**Lipid changes in mouse pancreatic cancer cells treated with alpha-eleostearic acid in arginine-supplemented tumour interstitial fluid medium**

Mouse pancreatic ductal adenocarcinoma cells (mPDAC1) were grown in tumour interstitial fluid medium (TIFM) with arginine restored to the level in standard RPMI (1.149 mM). They were treated for 24 hours with 50 µM albumin-bound alpha-eleostearic acid or with fatty-acid-free albumin. Restoring arginine relieves the suppression of SREBP1-driven fatty acid synthesis that occurs in arginine-poor TIFM. Alpha-eleostearic acid is a conjugated 18:3 polyunsaturated fatty acid found in tung oil.

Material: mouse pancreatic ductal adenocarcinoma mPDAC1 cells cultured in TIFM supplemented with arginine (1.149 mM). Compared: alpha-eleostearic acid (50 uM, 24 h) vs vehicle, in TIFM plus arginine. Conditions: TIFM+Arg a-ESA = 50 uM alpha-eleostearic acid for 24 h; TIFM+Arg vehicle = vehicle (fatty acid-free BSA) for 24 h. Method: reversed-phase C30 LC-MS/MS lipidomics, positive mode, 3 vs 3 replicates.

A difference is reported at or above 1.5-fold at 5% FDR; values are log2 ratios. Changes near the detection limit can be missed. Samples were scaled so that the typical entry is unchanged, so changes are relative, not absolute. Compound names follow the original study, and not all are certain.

Of 708 compounds tested, 84 were higher and 36 lower in “TIFM+Arg a-ESA” than in “TIFM+Arg vehicle”.

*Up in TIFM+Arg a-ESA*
PE 40:9	+11.5
PC 33:6	+11.4
DG 16:0_18:3	+10.0
PE O-16:1_18:3	+9.8
PE 18:3_16:0	+9.7
PC 34:6	+9.4
PC 36:7	+8.2
PC 35:3	+8.2
TG 16:0_18:3_20:0	+8.0
PC 32:3	+8.0
HexCer 42:4;O2	+7.8
PC O-32:3	+7.7
PE 18:3_18:2	+7.6
TG 12:0_18:3_20:0	+7.3
PC 33:5	+7.3
TG 16:0_18:0_18:3	+7.2
TG O-16:0_16:0_18:3	+6.7
PC 32:4	+5.9
TG 52:7	+5.6
PC P-13:1_22:6	+5.3
PC 30:3	+5.3
PE 18:3_20:4	+5.3
PE P-18:3/20:4	+5.3
PC O-40:8	+5.2
PC 34:5	+4.8
PC 16:3_16:0	+4.7
TG 12:0_16:3_20:0	+4.6
TG 18:2_18:3_18:4	+4.5
PC O-18:4/20:3	+3.9
PE 34:4	+3.8
PC O-38:7	+3.7
PE P-16:1/22:5	+3.6
TG O-18:1_16:0_16:3	+3.6
PC 37:8	+3.5
TG 14:1_18:1_22:6	+3.5
PE 40:8	+3.5
TG O-16:0_16:0_20:4	+3.4
PE O-34:4	+3.4
TG 18:1_20:2_22:5	+3.0
TG 22:6_34:4	+3.0
TG 16:1_18:0_18:3	+2.8
TG 18:1_18:3_20:4	+2.8
TG 18:1_18:4_20:4	+2.3
TG 18:2_22:6_22:6	+2.3
PC O-18:4/18:2	+2.3
PE 20:5_16:0	+2.2
PE P-18:1_16:1	+2.2
PE 38:4	+2.2
TG 14:1_44:7	+2.0
TG 18:0_18:1_18:3	+2.0
TG 18:1_18:3_22:5	+1.9
PE 18:1_20:5	+1.8
TG 18:0_20:0_20:4	+1.8
TG 18:0_20:4_20:5	+1.8
TG 16:1_16:1_18:3	+1.8
PC 34:4	+1.7
TG 18:0_18:0_20:4	+1.7
DG 16:0_20:4	+1.7
TG O-32:1_22:6	+1.6
PC 35:4	+1.5
TG O-16:0_18:0_20:4	+1.5
TG 18:1_18:2_22:5	+1.4
PC O-34:4	+1.4
PC 42:6	+1.3
PE 20:4_16:0	+1.3
DG O-18:1_22:6	+1.3
PC O-18:3/16:0	+1.2
TG 16:0_18:2_20:4	+1.2
DG O-17:1_22:1	+1.2
TG 19:1_35:4	+1.1
TG 16:0_17:0_20:4	+1.1
TG 14:0_16:1_22:6	+1.0
CAR 14:0	+1.0
DG 18:1_22:6	+1.0
PC 37:4	+1.0
TG 16:1_22:5_24:6	+1.0
TG O-12:0_22:1_22:6	+0.9
TG O-13:0_19:1_22:5	+0.9
TG 16:1_22:4_22:5	+0.8
DG 16:0_20:3	+0.8

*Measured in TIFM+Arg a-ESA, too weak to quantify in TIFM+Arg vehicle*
SM 40:4;O2	3/3 replicates
HexCer 18:1;O2/22:3	3/3 replicates
PE P-18:3_22:6	3/3 replicates
Cer 18:1;O2/22:3	3/3 replicates

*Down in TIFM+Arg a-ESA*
PC P-15:2_22:6	-2.1
PC 44:6	-1.7
PC 44:5	-1.5
CE 26:5	-1.3
PC 36:6	-1.2
PC 44:2	-1.2
PE 36:6	-1.2
PE 42:1	-1.1
PC 42:4	-1.1
PC 42:1	-1.0
PC 40:0	-1.0
PC 42:2	-1.0
TG 17:1_18:1_24:1	-1.0
TG 18:1_22:5_24:0	-0.9
PC 44:8	-0.9
CE 24:6	-0.9
PC 28:1	-0.9
PC O-39:5	-0.8
PC 44:1	-0.8
PE 42:5	-0.8
PC 16:1_16:1	-0.8
PE 32:2	-0.8
Cer 18:0;O2/24:1	-0.8
PC 29:2	-0.7
PC 42:5	-0.7
PC 42:3	-0.7
PC 20:4_18:0	-0.7
PC 40:3	-0.7
PE 34:2	-0.7
PE 38:8	-0.7
PE O-38:5	-0.7
PC O-33:0	-0.7
PE O-34:1	-0.7
PC 38:0	-0.7
PC 34:0	-0.6
PC 38:3	-0.6

The strongest increases are mostly in lipids that carry an 18:3 chain, including PE 18:3_16:0, DG 16:0_18:3 and TG 16:0_18:3_20:0, which reflects incorporation of the supplied fatty acid. Decreases are modest and include several very-long-chain PCs such as PC 44:6 and PC 44:5. The annotations do not distinguish eleostearate from other 18:3 isomers.